**Proteins in conditioned medium of dog bone marrow mesenchymal stem cells after 14 hours [1-278 of 557]**

Mesenchymal stem cells were isolated from the bone marrow of a healthy adult dog and expanded in culture. The medium they conditioned for 14 hours was collected and its proteins were profiled by label-free mass spectrometry. Such conditioned medium, often called the secretome, holds actively secreted factors and matrix components, along with intracellular proteins released from cells that break open. Spectra were searched against both dog and human protein databases, so many canine proteins carry human identifiers.

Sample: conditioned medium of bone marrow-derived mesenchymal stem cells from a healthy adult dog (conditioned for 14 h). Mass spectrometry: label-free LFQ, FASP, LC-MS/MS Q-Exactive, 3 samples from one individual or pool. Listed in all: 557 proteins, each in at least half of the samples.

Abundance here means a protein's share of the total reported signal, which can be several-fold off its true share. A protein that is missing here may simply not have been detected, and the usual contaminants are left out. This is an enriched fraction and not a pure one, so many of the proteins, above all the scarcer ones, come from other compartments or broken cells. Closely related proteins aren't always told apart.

1. F1P6H7 [9.3%]
2. VIM Vimentin [P08670] [4.4%, usual location: cytoplasm and cytoskeleton]
3. ACTG1 Actin, cytoplasmic 2 [P63261] [3.8%, usual location: cytoplasm and cytoskeleton]
4. COL1A1 Collagen alpha-1(I) chain [Q9XSJ7] from Canis lupus [3.5%, usual location: secreted and extracellular space]
5. COL1A2 Collagen alpha-2(I) chain [O46392] from Canis lupus [2.8%, usual location: secreted and extracellular space]
6. SPARC SPARC [P09486] [2.2%, usual location: secreted and extracellular space]
7. PPIA Peptidyl-prolyl cis-trans isomerase A [P62937] [1.9%, usual location: cytoplasm and secreted]
8. HSPA8 Heat shock cognate 71 kDa protein [P11142] [1.6%, usual location: cytoplasm and melanosome]
9. VCP Transitional endoplasmic reticulum ATPase [P55072] [1.6%, usual location: cytoplasm and cytosol]
10. AHNAK Neuroblast differentiation-associated protein AHNAK [Q09666] [1.6%, usual location: nucleus]
11. ANXA2 Annexin A2 [Q6TEQ7] from Canis lupus [1.5%, usual location: secreted and extracellular space]
12. VCL Vinculin [P18206] [1.5%, usual location: cell membrane and cell junction]
13. J9P6G0 [1.4%]
14. YWHAE 14-3-3 protein epsilon [P62258] [1.4%, usual location: nucleus and cytoplasm]
15. F1PHR2 [1.1%]
16. NME2/NME2P1 Nucleoside diphosphate kinase B [P22392] [1.1%, usual location: cytoplasm and cell projection]
17. HSP90AB1 Heat shock protein HSP 90-beta [P08238] [1.1%, usual location: cytoplasm and melanosome]
18. PGAM1 Phosphoglycerate mutase 1 [P18669] [1.1%]
19. HSPA5 Endoplasmic reticulum chaperone BiP [P11021] [1.1%, usual location: endoplasmic reticulum and melanosome]
20. TPM1 Tropomyosin alpha-1 chain [P09493] [1.1%, usual location: cytoplasm and cytoskeleton]
21. ACTN4 Alpha-actinin-4 [O43707] [1.1%, usual location: nucleus and cytoplasm]
22. ARHGDIA Rho GDP-dissociation inhibitor 1 [P52565] [1%, usual location: cytoplasm]
23. F1PWW0 [1%]
24. HSP90B1 Endoplasmin [P14625] [0.94%, usual location: endoplasmic reticulum and sarcoplasmic reticulum lumen]
25. ALDOA Fructose-bisphosphate aldolase A [P04075] [0.93%, usual location: cytoplasm and myofibril]
26. LGALS1 Galectin-1 [P09382] [0.92%, usual location: secreted and extracellular space]
27. FN1 Fibronectin [P02751] [0.91%, usual location: secreted and extracellular space]
28. EEF1A1P5/EEF1A1 Putative elongation factor 1-alpha-like 3 [Q5VTE0] [0.9%, usual location: cytoplasm]
29. LMNA Prelamin-A/C [P02545] [0.86%, usual location: nucleus and nucleoplasm]
30. MYH9 Myosin-9 [P35579] [0.76%, usual location: cytoplasm and cytoskeleton]
31. SPTAN1 Spectrin alpha chain, non-erythrocytic 1 [Q13813] [0.72%, usual location: cytoplasm and cytoskeleton]
32. FBLN1 Fibulin-1 [P23142] [0.72%, usual location: secreted and extracellular space]
33. PFN1 Profilin-1 [P07737] [0.71%, usual location: cytoplasm and cytoskeleton]
34. PRDX1 Peroxiredoxin-1 [Q06830] [0.71%, usual location: cytoplasm and melanosome]
35. ACTC1/ACTA2/ACTG2/… Actin, alpha cardiac muscle 1 [P68032] [0.71%, usual location: cytoplasm and cytoskeleton]
36. EEF2 Elongation factor 2 [P13639] [0.68%, usual location: cytoplasm and nucleus]
37. F1PIA3 [0.68%]
38. ACTN1 Alpha-actinin-1 [P12814] [0.65%, usual location: cytoplasm and cytoskeleton]
39. MSN Moesin [P26038] [0.63%, usual location: cell membrane and cytoplasm]
40. PLEC Plectin [Q15149] [0.61%, usual location: cytoplasm and cytoskeleton]
41. BGN Biglycan [P21810] from Canis lupus [0.6%, usual location: secreted and extracellular space]
42. CALM3/CALM2/CALM1 Calmodulin-3 [P0DP25] [0.59%, usual location: cytoplasm and cytoskeleton]
43. P4HB Protein disulfide-isomerase [P07237] [0.59%, usual location: endoplasmic reticulum and melanosome]
44. CFL1 Cofilin-1 [P23528] [0.59%, usual location: nucleus and cytoplasm]
45. COL1A2 Collagen alpha-2(I) chain [P08123] [0.59%, usual location: secreted and extracellular space]
46. F1PVW0 [0.57%]
47. H9GW59 [0.56%]
48. COL5A2 Collagen alpha-2(V) chain [P05997] [0.55%, usual location: secreted and extracellular space]
49. CANX Calnexin [P24643] from Canis lupus [0.55%, usual location: endoplasmic reticulum and mitochondrion]
50. F1PXU1 [0.53%]
51. PGK1 Phosphoglycerate kinase 1 [P00558] [0.53%, usual location: cytoplasm and cytosol]
52. TPI1 Triosephosphate isomerase [P54714] from Canis lupus [0.52%, usual location: cytoplasm]
53. L7N0G4 [0.51%]
54. ENO1 Alpha-enolase [P06733] [0.5%, usual location: cytoplasm and cell membrane]
55. TIMP2 Metalloproteinase inhibitor 2 [P16035] from Canis lupus [0.45%, usual location: secreted]
56. GAPDH Glyceraldehyde-3-phosphate dehydrogenase [Q28259] from Canis lupus [0.44%, usual location: cytoplasm and cytosol]
57. MMP2 72 kDa type IV collagenase [P08253] [0.39%, usual location: secreted and extracellular space]
58. SERPINH1 Serpin H1 [P50454] [0.37%, usual location: endoplasmic reticulum]
59. MDH1 Malate dehydrogenase, cytoplasmic [P40925] [0.36%, usual location: cytoplasm and cytosol]
60. CLTC Clathrin heavy chain 1 [Q00610] [0.36%, usual location: cytoplasmic vesicle membrane and membrane]
61. PPP3CA Protein phosphatase 3 catalytic subunit alpha [Q08209] [0.36%, usual location: cytoplasm and cell membrane]
62. F1PHS5 [0.35%]
63. F1PR39 [0.34%]
64. F1PSC2 [0.33%]
65. EIF5A/EIF5AL1 Eukaryotic translation initiation factor 5A-1 [P63241] [0.32%, usual location: cytoplasm and nucleus]
66. UBA52 Ubiquitin-ribosomal protein eL40 fusion protein [P63050] from Canis lupus [0.31%, usual location: cytoplasm and nucleus]
67. LGALS3 Galectin-3 [P38486] from Canis lupus [0.31%, usual location: cytoplasm and nucleus]
68. YWHAZ 14-3-3 protein zeta/delta [P63104] [0.31%, usual location: cytoplasm and melanosome]
69. CALU Calumenin [O43852] [0.31%, usual location: endoplasmic reticulum and Golgi]
70. DPYSL2 Dihydropyrimidinase-related protein 2 [Q16555] [0.31%, usual location: cytoplasm and cytosol]
71. CSRP1 Cysteine and glycine-rich protein 1 [P21291] [0.3%, usual location: nucleus]
72. FLNC Filamin-C [Q14315] [0.29%, usual location: cytoplasm and membrane]
73. E2QZ50 [0.29%]
74. HSPG2 Basement membrane-specific heparan sulfate proteoglycan core protein [P98160] [0.27%, usual location: secreted and extracellular space]
75. F1PFM6 [0.25%]
76. LRP1 Prolow-density lipoprotein receptor-related protein 1 [Q07954] [0.25%, usual location: cell membrane and membrane]
77. HNRNPA2B1 Heterogeneous nuclear ribonucleoproteins A2/B1 [P22626] [0.25%, usual location: nucleus and nucleoplasm]
78. EEF1G Elongation factor 1-gamma [P26641] [0.24%]
79. TUBB4B/TUBB4A/TUBB3 Tubulin beta-4B chain [P68371] [0.24%, usual location: cytoplasm and cytoskeleton]
80. MACF1 Microtubule-actin cross-linking factor 1, isoforms 1/2/3/4/5 [Q9UPN3] [0.24%, usual location: cytoplasm and cytoskeleton]
81. POSTN Periostin [Q15063] [0.23%, usual location: Golgi and secreted]
82. TALDO1 Transaldolase [P37837] [0.23%, usual location: nucleus and cytoplasm]
83. FLNB Filamin-B [O75369] [0.23%, usual location: cytoplasm and cell cortex]
84. HSPA4 Heat shock 70 kDa protein 4 [Q2TFN9] from Canis lupus [0.22%, usual location: cytoplasm]
85. HMGB1 High mobility group protein B1 [Q6YKA4] from Canis lupus [0.22%, usual location: nucleus and chromosome]
86. ANXA1 Annexin A1 [P04083] [0.22%, usual location: nucleus and cytoplasm]
87. EIF2S2 Eukaryotic translation initiation factor 2 subunit 2 [P20042] [0.22%, usual location: cytoplasm and cytosol]
88. GDI2 Rab GDP dissociation inhibitor beta [P50395] from Canis lupus [0.21%, usual location: cytoplasm and membrane]
89. FSTL1 Follistatin-related protein 1 [Q12841] [0.21%, usual location: secreted]
90. E2RNX7 [0.2%]
91. ACTR3 Actin-related protein 3 [P61158] [0.2%, usual location: cytoplasm and cytoskeleton]
92. COL2A1 Collagen alpha-1(II) chain [P02458] [0.2%, usual location: secreted and extracellular space]
93. CALR Calreticulin [P27797] [0.2%, usual location: endoplasmic reticulum and cytoplasm]
94. VAT1 Synaptic vesicle membrane protein VAT-1 homolog [Q99536] [0.19%, usual location: cytoplasm and mitochondrion]
95. ANXA5 Annexin A5 [P08758] [0.19%]
96. MYL6 Myosin light polypeptide 6 [P60660] [0.19%]
97. E2RB37 [0.19%]
98. YWHAG 14-3-3 protein gamma [P61981] [0.18%, usual location: cytoplasm and cytosol]
99. PDIA3 Protein disulfide-isomerase A3 [P30101] [0.18%, usual location: endoplasmic reticulum and melanosome]
100. CALD1 Caldesmon [Q05682] [0.18%, usual location: cytoplasm and cytoskeleton]
101. TAGLN2 Transgelin-2 [P37802] [0.18%]
102. PSMA5 Proteasome subunit alpha type-5 [P28066] [0.16%, usual location: cytoplasm and nucleus]
103. COL12A1 Collagen alpha-1(XII) chain [Q99715] [0.16%, usual location: secreted and extracellular space]
104. NPEPPS Puromycin-sensitive aminopeptidase [P55786] [0.16%, usual location: cytoplasm and cytosol]
105. ARPC2 Actin-related protein 2/3 complex subunit 2 [O15144] [0.16%, usual location: cytoplasm and cytoskeleton]
106. CAPZB F-actin-capping protein subunit beta [P47756] [0.16%, usual location: cytoplasm and cytoskeleton]
107. MYL12A/MYL12B/MYL9 Myosin regulatory light chain 12A [P19105] [0.15%]
108. J9P0L0 [0.15%]
109. CAND1 Cullin-associated NEDD8-dissociated protein 1 [Q86VP6] [0.15%, usual location: cytoplasm and nucleus]
110. GPI Glucose-6-phosphate isomerase [P06744] [0.15%, usual location: cytoplasm and secreted]
111. FKBP1A Peptidyl-prolyl cis-trans isomerase FKBP1A [P62942] [0.15%, usual location: cytoplasm and cytosol]
112. J9P969 [0.15%]
113. TUBB Tubulin beta chain [P07437] [0.14%, usual location: cytoplasm and cytoskeleton]
114. COL3A1 Collagen alpha-1(III) chain [P02461] [0.14%, usual location: secreted and extracellular space]
115. TPM3 Tropomyosin alpha-3 chain [P06753] [0.14%, usual location: cytoplasm and cytoskeleton]
116. PSMB1 Proteasome subunit beta type-1 [P20618] [0.14%, usual location: cytoplasm and nucleus]
117. RPS12 Small ribosomal subunit protein eS12 [P25398] [0.13%, usual location: cytoplasm and nucleus]
118. PSMA7 Proteasome subunit alpha type-7 [O14818] [0.13%, usual location: cytoplasm and nucleus]
119. ANXA4 Annexin A4 [P09525] from Canis lupus [0.13%, usual location: zymogen granule membrane]
120. PDIA4 Protein disulfide-isomerase A4 [P13667] [0.13%, usual location: endoplasmic reticulum and melanosome]
121. CSPG4 Chondroitin sulfate proteoglycan 4 [Q6UVK1] [0.13%, usual location: cell membrane and apical cell membrane]
122. PSAP Prosaposin [P07602] [0.13%, usual location: lysosome and secreted]
123. RPLP2 Large ribosomal subunit protein P2 [P05387] [0.13%]
124. NCL Nucleolin [P19338] [0.13%, usual location: nucleus and nucleolus]
125. F1PJ65 [0.12%]
126. HSP90AA1 Heat shock protein HSP 90-alpha [P07900] [0.12%, usual location: nucleus and cytoplasm]
127. NUCB1 Nucleobindin-1 [Q02818] [0.12%, usual location: Golgi and cytoplasm]
128. PPIB Peptidyl-prolyl cis-trans isomerase B [P23284] [0.12%, usual location: virion and endoplasmic reticulum]
129. FBLN2 Fibulin-2 [P98095] [0.12%, usual location: secreted and extracellular space]
130. IDH1 Isocitrate dehydrogenase [NADP] cytoplasmic [O75874] [0.12%, usual location: cytoplasm and cytosol]
131. PLS3 Plastin-3 [P13797] [0.12%, usual location: cytoplasm]
132. DKK3 Dickkopf-related protein 3 [Q9UBP4] [0.12%, usual location: secreted]
133. SEPTIN7 Septin-7 [Q16181] [0.12%, usual location: cytoplasm and chromosome]
134. PGD 6-phosphogluconate dehydrogenase, decarboxylating [P52209] [0.12%, usual location: cytoplasm]
135. CPE Carboxypeptidase E [P16870] [0.11%, usual location: cytoplasmic vesicle and secretory vesicle]
136. ARPC4 Actin-related protein 2/3 complex subunit 4 [P59998] [0.11%, usual location: cytoplasm and cytoskeleton]
137. COL5A1 Collagen alpha-1(V) chain [P20908] [0.11%, usual location: secreted and extracellular space]
138. PRDX4 Peroxiredoxin-4 [Q13162] [0.11%, usual location: cytoplasm and endoplasmic reticulum]
139. LTA4H Leukotriene A-4 hydrolase [P09960] [0.11%, usual location: cytoplasm]
140. RPSA Small ribosomal subunit protein uS2 [P08865] [0.11%, usual location: cell membrane and cytoplasm]
141. GSTM1 Glutathione S-transferase Mu 1 [P09488] [0.11%, usual location: cytoplasm]
142. TPM4 Tropomyosin alpha-4 chain [P67936] [0.11%, usual location: cytoplasm and cytoskeleton]
143. PCOLCE Procollagen C-endopeptidase enhancer 1 [Q15113] [0.11%, usual location: secreted]
144. J9PBN6 [0.1%]
145. HNRNPA1/HNRNPA1L2/HNRNPA1L3 Heterogeneous nuclear ribonucleoprotein A1 [P09651] [0.098%, usual location: nucleus and cytoplasm]
146. RPL12 Large ribosomal subunit protein uL11 [E2RR58] from Canis lupus [0.097%, usual location: cytoplasm]
147. WDR1 WD repeat-containing protein 1 [O75083] [0.095%, usual location: cytoplasm and cytoskeleton]
148. MYH9 Myosin-9 [Q258K2] from Canis lupus [0.095%, usual location: cytoplasm and cytoskeleton]
149. CCT8 T-complex protein 1 subunit theta [P50990] [0.095%, usual location: cytoplasm and cytoskeleton]
150. ADSS2 Adenylosuccinate synthetase isozyme 2 [P30520] [0.094%, usual location: cytoplasm and mitochondrion]
151. TPM2 Tropomyosin beta chain [P07951] [0.093%, usual location: cytoplasm and cytoskeleton]
152. NID2 Nidogen-2 [Q14112] [0.092%, usual location: secreted and extracellular space]
153. COL6A3 Collagen alpha-3(VI) chain [P12111] [0.092%, usual location: secreted and extracellular space]
154. COL4A2 Collagen alpha-2(IV) chain [P08572] [0.091%, usual location: secreted and extracellular space]
155. CLEC3B Tetranectin [P05452] [0.09%, usual location: secreted]
156. GLO1 Lactoylglutathione lyase [Q04760] [0.089%]
157. TUBA1A/TUBA3D/TUBA3C/… Tubulin alpha-1A chain [Q71U36] [0.088%, usual location: cytoplasm and cytoskeleton]
158. YWHAH 14-3-3 protein eta [Q04917] [0.087%]
159. PSMA4 Proteasome subunit alpha type-4 [P25789] [0.087%, usual location: cytoplasm and nucleus]
160. PITPNA Phosphatidylinositol transfer protein alpha isoform [Q00169] [0.086%, usual location: cytoplasm and nucleus]
161. RACK1 Small ribosomal subunit protein RACK1 [P63244] [0.086%, usual location: cell membrane and cytoplasm]
162. EIF4A1 Eukaryotic initiation factor 4A-I [P60842] [0.085%, usual location: cytoplasm and perinuclear region]
163. ACTR2 Actin-related protein 2 [P61160] [0.085%, usual location: cytoplasm and cytoskeleton]
164. MRC2 C-type mannose receptor 2 [Q9UBG0] [0.085%, usual location: membrane]
165. KPNB1 Importin subunit beta-1 [Q14974] [0.085%, usual location: cytoplasm and nucleus]
166. AHCY Adenosylhomocysteinase [P23526] [0.084%, usual location: cytoplasm and melanosome]
167. F1Q1R1 [0.084%]
168. HNRNPAB Heterogeneous nuclear ribonucleoprotein A/B [Q99729] [0.084%, usual location: nucleus and cytoplasm]
169. ARF1/ARF3 ADP-ribosylation factor 1 [P84077] [0.081%, usual location: Golgi and synapse]
170. J9NRJ0 [0.08%]
171. GPC1 Glypican-1 [P35052] [0.08%, usual location: cell membrane and endosome]
172. RAB11B/RAB11A Ras-related protein Rab-11B [Q15907] from Canis lupus [0.077%, usual location: recycling endosome membrane and cytoplasmic vesicle]
173. COL1A1 Collagen alpha-1(I) chain [P02452] [0.077%, usual location: secreted and extracellular space]
174. CAVIN1 Caveolae-associated protein 1 [Q6NZI2] [0.077%, usual location: membrane and caveola]
175. STIP1 Stress-induced-phosphoprotein 1 [P31948] [0.076%, usual location: cytoplasm and nucleus]
176. F1PBI6 [0.076%]
177. PCBP1 Poly(rC)-binding protein 1 [Q15365] [0.075%, usual location: nucleus and cytoplasm]
178. F1P7P3 [0.074%]
179. GANAB Neutral alpha-glucosidase AB [Q14697] [0.073%, usual location: endoplasmic reticulum and Golgi]
180. E2RDN1 [0.071%]
181. GDI1 Rab GDP dissociation inhibitor alpha [O97555] from Canis lupus [0.071%, usual location: cytoplasm and Golgi]
182. ALDOC Fructose-bisphosphate aldolase C [P09972] [0.071%]
183. SET/SETSIP Protein SET [Q01105] [0.07%, usual location: cytoplasm and cytosol]
184. J9P7C4 [0.07%]
185. SCRN1 Secernin-1 [Q12765] [0.066%, usual location: cytoplasm]
186. RAC1 Ras-related C3 botulinum toxin substrate 1 [P62999] from Canis lupus [0.066%, usual location: cell membrane and melanosome]
187. PRDX6 Peroxiredoxin-6 [P30041] [0.065%, usual location: cytoplasm and lysosome]
188. TKT Transketolase [P29401] [0.065%]
189. PSMA3 Proteasome subunit alpha type-3 [P25788] [0.065%, usual location: cytoplasm and nucleus]
190. PSMA6 Proteasome subunit alpha type-6 [P60900] [0.064%, usual location: cytoplasm and nucleus]
191. NCAM1 Neural cell adhesion molecule 1 [P13591] [0.063%, usual location: cell membrane and secreted]
192. MDH2 Malate dehydrogenase, mitochondrial [P40926] [0.062%, usual location: mitochondrion]
193. F1PHK9 [0.061%]
194. AKR1A1 Aldo-keto reductase family 1 member A1 [P14550] [0.061%, usual location: cytoplasm and cytosol]
195. ST13P4/ST13P5/ST13 Putative protein FAM10A4 [Q8IZP2] [0.061%, usual location: cytoplasm]
196. EEF1D Elongation factor 1-delta [P29692] [0.06%, usual location: nucleus]
197. PEBP1 Phosphatidylethanolamine-binding protein 1 [Q3YIX4] from Canis lupus [0.06%, usual location: cytoplasm]
198. TSN Translin [Q15631] [0.06%, usual location: cytoplasm and nucleus]
199. J9NZK5 [0.06%]
200. ANXA6 Annexin A6 [P08133] [0.059%, usual location: cytoplasm and melanosome]
201. ALYREF THO complex subunit 4 [Q86V81] [0.058%, usual location: nucleus and cytoplasm]
202. HDGF Hepatoma-derived growth factor [P51858] [0.058%, usual location: nucleus and cytoplasm]
203. PRSS23 Serine protease 23 [O95084] [0.058%, usual location: secreted]
204. PLOD2 Procollagen-lysine,2-oxoglutarate 5-dioxygenase 2 [O00469] [0.058%, usual location: rough endoplasmic reticulum membrane]
205. HGFAC Hepatocyte growth factor activator serine protease [Q04756] [0.058%, usual location: secreted]
206. ADAMTS13 A disintegrin and metalloproteinase with thrombospondin motifs 13 [Q76LX8] [0.057%, usual location: secreted]
207. F1PUL4 [0.056%]
208. P4HA1 Prolyl 4-hydroxylase subunit alpha-1 [P13674] [0.056%, usual location: endoplasmic reticulum]
209. FLNA Filamin-A [P21333] [0.055%, usual location: cytoplasm and cell cortex]
210. IGFBP4 Insulin-like growth factor-binding protein 4 [P22692] [0.055%, usual location: secreted]
211. FKBP2 Peptidyl-prolyl cis-trans isomerase FKBP2 [P26885] [0.055%, usual location: endoplasmic reticulum]
212. DSTN Destrin [P60981] [0.055%]
213. IPO5 Importin-5 [O00410] [0.054%, usual location: cytoplasm and nucleus]
214. CHRDL1 Chordin-like protein 1 [Q9BU40] [0.054%, usual location: secreted]
215. TMPO Lamina-associated polypeptide 2, isoforms beta/gamma [P42167] [0.054%, usual location: nucleus and cytoplasm]
216. MANF Mesencephalic astrocyte-derived neurotrophic factor [P55145] [0.054%, usual location: secreted and endoplasmic reticulum]
217. RPS3 Small ribosomal subunit protein uS3 [E2RH47] from Canis lupus [0.054%, usual location: cytoplasm and nucleus]
218. ELOB Elongin-B [Q15370] [0.053%, usual location: nucleus]
219. SPARCL1 SPARC-like protein 1 [Q14515] [0.053%, usual location: secreted and extracellular space]
220. PSMA1 Proteasome subunit alpha type-1 [P25786] [0.053%, usual location: cytoplasm and nucleus]
221. CTSB Cathepsin B [P07858] [0.053%, usual location: lysosome and melanosome]
222. HTRA1 HtrA serine peptidase 1 [H0Y7G9] [0.053%]
223. SEPTIN11/SEPTIN6 Septin-11 [Q9NVA2] [0.053%, usual location: cytoplasm and cytoskeleton]
224. CDH11 Cadherin-11 [P55287] [0.053%, usual location: cell membrane]
225. PAFAH1B1 Platelet-activating factor acetylhydrolase IB subunit beta [P43034] [0.052%, usual location: cytoplasm and cytoskeleton]
226. PSMB5 Proteasome subunit beta type-5 [P28074] [0.052%, usual location: cytoplasm and nucleus]
227. GLOD4 Glyoxalase domain-containing protein 4 [Q9HC38] [0.052%, usual location: mitochondrion]
228. CCT3 T-complex protein 1 subunit gamma [P49368] [0.051%, usual location: cytoplasm]
229. FBLN5 Fibulin-5 [Q9UBX5] [0.051%, usual location: secreted and extracellular space]
230. CACYBP Calcyclin-binding protein [Q9HB71] [0.049%, usual location: nucleus and cytoplasm]
231. UGP2 UTP--glucose-1-phosphate uridylyltransferase [Q16851] [0.049%, usual location: cytoplasm]
232. IGF2R Cation-independent mannose-6-phosphate receptor [B1H0W0] from Canis lupus [0.049%]
233. FBN1 Fibrillin-1 [P35555] [0.049%, usual location: secreted and extracellular space]
234. YWHAQ 14-3-3 protein theta [P27348] [0.049%, usual location: cytoplasm]
235. DYNLRB1/DYNLRB2 Dynein light chain roadblock-type 1 [Q9NP97] [0.048%, usual location: cytoplasm and cytoskeleton]
236. AP2B1 AP-2 complex subunit beta [P63010] [0.048%, usual location: cell membrane and membrane]
237. TXNDC5 Thioredoxin domain-containing protein 5 [Q8NBS9] [0.047%, usual location: endoplasmic reticulum]
238. UBA1 Ubiquitin-like modifier-activating enzyme 1 [P22314] [0.047%, usual location: cytoplasm and mitochondrion]
239. RAN GTP-binding nuclear protein Ran [P62825] from Canis lupus [0.047%, usual location: nucleus and cytoplasm]
240. CRABP2 Cellular retinoic acid-binding protein 2 [P29373] [0.046%, usual location: cytoplasm and endoplasmic reticulum]
241. SEPTIN2 Septin-2 [Q15019] [0.046%, usual location: cytoplasm and cytoskeleton]
242. PPP2CA/PPP2CB Serine/threonine-protein phosphatase 2A catalytic subunit alpha isoform [P67775] [0.046%, usual location: cytoplasm and nucleus]
243. CAPG Macrophage-capping protein [P40121] [0.045%, usual location: nucleus and cytoplasm]
244. OTUB1 Ubiquitin thioesterase OTUB1 [Q96FW1] [0.045%, usual location: cytoplasm]
245. RPL10A Large ribosomal subunit protein uL1 [P62906] [0.045%, usual location: cytoplasm]
246. PSME1 Proteasome activator complex subunit 1 [Q06323] [0.045%]
247. COPB2 Coatomer subunit beta' [P35606] [0.044%, usual location: cytoplasm and cytosol]
248. HARS1 Histidine--tRNA ligase, cytoplasmic [P12081] [0.044%, usual location: cytoplasm]
249. CPQ Carboxypeptidase Q [Q9Y646] [0.044%, usual location: endoplasmic reticulum and Golgi]
250. E2RR16 [0.044%]
251. TMSB4X Thymosin beta-4 [P62328] [0.043%, usual location: cytoplasm and cytoskeleton]
252. NBEA Neurobeachin [Q8NFP9] [0.043%, usual location: cytoplasm and membrane]
253. GSTP1 Glutathione S-transferase P [P09211] [0.043%, usual location: cytoplasm and mitochondrion]
254. STMN1/STMN2 Stathmin [P16949] [0.043%, usual location: cytoplasm and cytoskeleton]
255. PPP2R1A Serine/threonine-protein phosphatase 2A 65 kDa regulatory subunit A alpha isoform [P30153] [0.043%, usual location: cytoplasm and nucleus]
256. ARPC1B Actin-related protein 2/3 complex subunit 1B [O15143] [0.042%, usual location: cytoplasm and cytoskeleton]
257. CLIC1 Chloride intracellular channel protein 1 [O00299] [0.042%, usual location: nucleus and cytoplasm]
258. CRK Adapter molecule crk [P46108] [0.042%, usual location: cytoplasm and cell membrane]
259. IGF1 Insulin-like growth factor 1 [P33712] from Canis lupus [0.042%, usual location: secreted]
260. HNRNPD Heterogeneous nuclear ribonucleoprotein D0 [Q14103] [0.041%, usual location: nucleus and cytoplasm]
261. CCT4 T-complex protein 1 subunit delta [P50991] [0.041%, usual location: cytoplasm and melanosome]
262. THBS4 Thrombospondin-4 [P35443] [0.041%, usual location: endoplasmic reticulum and sarcoplasmic reticulum]
263. RAB2A Ras-related protein Rab-2A [P61105] from Canis lupus [0.04%, usual location: endoplasmic reticulum and melanosome]
264. PGM5 Phosphoglucomutase-like protein 5 [Q15124] [0.04%, usual location: cell junction and adherens junction]
265. FKBP3 Peptidyl-prolyl cis-trans isomerase FKBP3 [Q00688] [0.039%, usual location: nucleus]
266. SORBS2 Sorbin and SH3 domain-containing protein 2 [O94875] [0.039%, usual location: cytoplasm and perinuclear region]
267. LAMB2 Laminin subunit beta-2 [P55268] [0.039%, usual location: secreted and extracellular space]
268. GLUD2/GLUD1 Glutamate dehydrogenase 2, mitochondrial [P49448] [0.039%, usual location: mitochondrion]
269. PDCD6IP Programmed cell death 6-interacting protein [Q8WUM4] [0.038%, usual location: cytoplasm and cytosol]
270. RANBP1 Ran-specific GTPase-activating protein [P43487] [0.038%]
271. RPS28 Small ribosomal subunit protein eS28 [P62857] [0.037%, usual location: cytoplasm and cytosol]
272. RAB7A Ras-related protein Rab-7a [P18067] from Canis lupus [0.037%, usual location: cytoplasmic vesicle and phagosome membrane]
273. HPRT1 Hypoxanthine-guanine phosphoribosyltransferase [P00492] from Canis lupus [0.037%, usual location: cytoplasm]
274. SPOCK2 Testican-2 [Q92563] [0.036%, usual location: secreted and extracellular space]
275. ARCN1 Coatomer subunit delta [P48444] [0.036%, usual location: cytoplasm and Golgi]
276. EIF2S3 Eukaryotic translation initiation factor 2 subunit 3 [P41091] [0.036%, usual location: cytoplasm and cytosol]
277. YWHAB 14-3-3 protein beta/alpha [P31946] [0.036%, usual location: cytoplasm and melanosome]
278. EIF2S1 Eukaryotic translation initiation factor 2 subunit 1 [P05198] [0.036%, usual location: cytoplasm and stress granule]

The most abundant proteins include vimentin and actin, together with the fibroblast-type matrix proteins type I collagen, SPARC, fibronectin, fibulin-1 and biglycan, as expected of mesenchymal stromal cells. Chaperones such as HSPA8, HSP90 and BiP, and glycolytic enzymes such as aldolase A and PGAM1, are also prominent. These are intracellular proteins, so part of the medium's content probably comes from cell lysis or vesicles and not only from classical secretion. The replicates are repeat measurements of one medium sample from a single dog, not independent cultures or donors.